Herc1 (HECT and RLD domain containing E3 ubiquitin protein ligase family member 1), Rattus norvegicus

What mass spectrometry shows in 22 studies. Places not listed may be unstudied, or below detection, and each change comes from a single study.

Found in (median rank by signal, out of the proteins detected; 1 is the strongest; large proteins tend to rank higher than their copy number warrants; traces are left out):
- frontal cortex — rank 770 of 6700 (1 study)
- spinal cord — rank 1400 of 6700 (2 studies, 260 to 2500)
- hippocampus — rank 2000 of 6800 (4 studies, 1700 to 4000)
- INS-1E cells — rank 2900 of 10000 (1 study)
- primitive heart tube — rank 2900 of 7100 (1 study)
- neurointermediate lobe of pituitary — rank 3700 of 7400 (2 studies, 3700 to 3800)
- heart — rank 3600 of 6700 (1 study)
- cortical neurons — rank 3100 of 4700 (1 study)
- nucleus accumbens — rank 3600 of 5900 (2 studies, 2400 to 4800)
- cerebellum molecular layer — rank 3400 of 5100 (1 study)
- heart primordium — rank 4100 of 7200 (1 study)
- kidney — rank 5000 of 7600 (2 studies, 4600 to 5400)

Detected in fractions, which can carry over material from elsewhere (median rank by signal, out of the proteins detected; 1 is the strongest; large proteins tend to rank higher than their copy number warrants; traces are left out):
- liver, microsomes — rank 680 of 5400 (1 study)
- frontal cortex, synaptosomes — rank 850 of 6700 (1 study)
- brain, synaptic vesicles — rank 840 of 3200 (1 study)
- L6 myoblasts, membranes — rank 1300 of 6200 (1 study)
- INS-1E cells, cytoplasm — rank 1500 of 6800 (1 study)

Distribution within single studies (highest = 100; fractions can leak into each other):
- fractions of INS-1E cells: cytoplasm 100, whole 37, nucleus 13, membranes 7

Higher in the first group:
- primary cells from DMBA-induced mammary tumours of female Wistar rats, expanded in culture | 3D spheroid culture vs 2D monolayer culture | 1.7× (n=5)

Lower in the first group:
- membrane-enriched fraction of rat L6 myoblast cell line differentiated into myotubes | 3 days of differentiation vs undifferentiated myoblasts | 1.4× (n=3)
- membrane-enriched fraction of rat L6 myoblast cell line differentiated into myotubes | 7-day myotubes vs undifferentiated myoblasts | 1.6× (n=3)

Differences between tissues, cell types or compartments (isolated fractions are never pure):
- femoral bone tissue of rats | defect callus with scaffold vs contralateral bone, non-diabetic rats, 21 days | 2.3× lower (n=4)
- femoral bone tissue of rats | defect callus with scaffold vs contralateral bone, diabetic rats, 21 days | 1.7× lower (n=4)
- Rattus norvegicus INS-1E cells | cytoplasm vs total lysate | 2.1× higher (n=3)
- Rattus norvegicus INS-1E cells | membrane fraction vs total lysate | 6.4× lower (n=3)
- Rattus norvegicus INS-1E cells | nucleus vs total lysate | 2.8× lower (n=3)